## Vitis vinifera VIT_03s0063g01150, Fe2OG dioxygenase domain-containing protein

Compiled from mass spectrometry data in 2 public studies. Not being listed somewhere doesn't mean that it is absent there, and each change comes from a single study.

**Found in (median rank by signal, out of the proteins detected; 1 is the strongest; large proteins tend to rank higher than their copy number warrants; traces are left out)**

* leaf (Vitis vinifera with Grapevine red blotch virus)	#1200 of 3000 (1 study)
* leaf	#1300 of 2900 (1 study)
* leaf petiole	#2500 of 3900 (1 study)
* leaf petiole (Vitis vinifera with Grapevine red blotch virus)	#2600 of 4000 (1 study)

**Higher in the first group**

* berry mesocarp of Niagara Rosada grapevine; veraison vs pre-veraison: 4.3× (n=3)
* berry mesocarp of Niagara Rosada grapevine; post-veraison vs pre-veraison: 6.3× (n=3)